# rps8 – 30S ribosomal protein S8 in Haloferax volcanii

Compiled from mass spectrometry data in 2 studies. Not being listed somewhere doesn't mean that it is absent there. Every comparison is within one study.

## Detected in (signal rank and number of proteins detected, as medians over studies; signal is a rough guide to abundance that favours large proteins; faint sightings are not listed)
cultured cells [no. 32 of 2200 (1 study)]

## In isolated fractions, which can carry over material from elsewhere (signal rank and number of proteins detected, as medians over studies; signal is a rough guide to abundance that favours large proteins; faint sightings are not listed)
cultured cells, membranes [no. 59 of 2200 (1 study)]
cultured cells, soluble fraction [no. 210 of 2200 (1 study)]